# Uncharacterized protein (TCDM_04343) in Trypanosoma cruzi

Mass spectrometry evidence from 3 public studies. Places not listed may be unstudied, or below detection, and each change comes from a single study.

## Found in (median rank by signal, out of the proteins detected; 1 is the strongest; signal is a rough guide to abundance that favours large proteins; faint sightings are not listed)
cultured cells | no. 1000 of 3200 (3 studies, 970 to 1300)
cultured cells (Trypanosoma cruzi with Rattus norvegicus) | no. 1900 of 3100 (1 study)

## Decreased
metacyclic trypomastigotes vs epimastigotes — Trypanosoma cruzi Sylvio X10 metacyclic trypomastigotes purified from culture vs Trypanosoma cruzi Sylvio X10 epimastigotes from axenic culture — 2.8x (n=4)
amastigotes vs epimastigotes — Trypanosoma cruzi Sylvio X10 amastigotes purified from infected H9-C2 cardiomyocyte cultures vs Trypanosoma cruzi Sylvio X10 epimastigotes from axenic culture — 2.8x (n=4)
cell-derived trypomastigotes vs epimastigotes — Trypanosoma cruzi Sylvio X10 cell culture-derived trypomastigotes from infected H9-C2 cardiomyocyte cultures vs Trypanosoma cruzi Sylvio X10 epimastigotes from axenic culture — 2x (n=4)